**Ostm1 – Osteopetrosis-associated transmembrane protein 1 in Mus musculus**

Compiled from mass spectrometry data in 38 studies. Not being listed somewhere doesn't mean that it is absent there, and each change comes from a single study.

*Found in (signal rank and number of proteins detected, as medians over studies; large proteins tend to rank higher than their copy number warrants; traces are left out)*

• mast cells — #1300 of 6600 (1 study)
• liver-recruited macrophages — #1400 of 4600 (1 study)
• GT1-7 cells — #1900 of 3700 (1 study)
• podocytes — #2800 of 7400 (1 study)
• MIN6 cells — #3300 of 8300 (1 study)
• Hoxb8-derived macrophages — #3100 of 5100 (2 studies, 2800 to 3500)
• bone marrow-derived macrophages — #3800 of 7000 (4 studies, 2100 to 5200)
• spleen — #4300 of 8700 (2 studies, 3700 to 4900)
• mIMCD3 cells — #3500 of 5400 (1 study)
• gonadal white adipocytes — #4400 of 7600 (1 study)
• heart — #3700 of 5500 (1 study)
• CD4+ T cells — #4300 of 7100 (1 study)
• kidney glomerulus — #5000 of 8800 (1 study)
• immortalized bone marrow-derived macrophages — #4200 of 6300 (1 study)
• embryonic fibroblasts — #4800 of 7900 (2 studies, 3400 to 6200)
• cultured microglia — #4500 of 7000 (1 study)
• BV-2 cells — #5000 of 8100 (1 study)
• spinal cord stem cell cultures — #4900 of 7700 (1 study)
• fibroblasts — #5100 of 7900 (1 study)
• IMG microglial cells — #5400 of 8100 (1 study)
• cerebral cortex — #5900 of 8600 (1 study)

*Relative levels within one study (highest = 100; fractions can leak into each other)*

• fractions of 4T1 cells: motile vesicles 100, blebbisomes 13, large extracellular vesicles 7, 2800 g pellet 7, down to small extracellular vesicles 3

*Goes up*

• B cells purified from lymph nodes of adult C57BL/6 mice | anti-CD40 + IL-4 (40 h) vs naive | 1.9× (n=3)
• cultured primary mouse mast cells | IgE and IL-4 vs untreated | 1.5× (n=4)

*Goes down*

• CD19+ B cells sorted from lymph nodes of adult C57BL/6 mice | LPS and IL-4 (24 h) vs naive | 2.2× (n=3)
• CD8+ T cells from wild-type mice | CD3/CD28 stimulation for 48 h vs not stimulated, Foxk1 knockout | 1.9× (n=4)
• decellularized extracellular matrix of colon from mice | DSS colitis day 80 vs healthy | 2.7× (n=5)
• liver of male C57BL/6 mice | NPLC0393 vs no NPLC0393, both with CCl4 | 1.4× (n=3)
• primary hepatocytes isolated from liver of adult male C57BL/6NTac mice and 2D-cultured vs liver of adult male C57BL/6NTac mice | 24 h 2D culture of primary hepatocytes vs whole liver | 2.7× (n=8)

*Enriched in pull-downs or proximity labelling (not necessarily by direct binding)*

• anti-HA pull-downs from immortalized mouse embryonic fibroblasts | LysoTag lysosome IP vs mock IP, wild-type VPS35 | 40× (n=6)
• anti-HA pull-downs from immortalized mouse embryonic fibroblasts | LysoTag lysosome IP vs mock IP, VPS35 D620N | 32× (n=6)
• anti-HA pull-downs from homozygous VPS35 D620N knock-in mouse embryonic fibroblasts | LysoTag lysosome IP vs mock IP | 12× (n=6)
• lysosome immunoprecipitates from liver of adult mice | LysoTag (L+) lysosome IP vs control (L-) IP | 140× (n=3)
• anti-HA lysosome immunoprecipitates from mouse Neuro-2a neuroblastoma cells | TMEM192-3xHA anti-HA LysoIP vs untagged background, cells without human APOE | 40× (n=3)

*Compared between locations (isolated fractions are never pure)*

• extracellular vesicles from mouse 4T1 breast cancer cells | MoVes vs small EVs | 35× higher (n=3)
• extracellular vesicles from mouse 4T1 breast cancer cells | MoVes vs large EVs | 12× higher (n=3)

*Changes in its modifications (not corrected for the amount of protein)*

• S326 phosphorylation (Q8BGT0): mouse 3T3-L1 adipocytes differentiated in culture | dexamethasone vs untreated, both insulin-stimulated | 3.4× higher (n=4)
• S326 phosphorylation (Q8BGT0): TRF2ts Trf2-/-;p53-/- mouse embryonic fibroblasts | LB100 vs control shRNA without drug, both after 3 h telomere uncapping at 37 °C | 2.3× higher (n=3)
• S326 phosphorylation (Q8BGT0): left ventricle tissue of adult mice | enalapril and metoprolol vs saline, in sham-operated mice | 4.8× lower (n=6)
• S329 phosphorylation (Q8BGT0): mouse Ba/F3 pro-B cells expressing JAK2 V617F | Ybx1 shRNA knockdown vs non-targeting shRNA | 2.3× higher (n=4)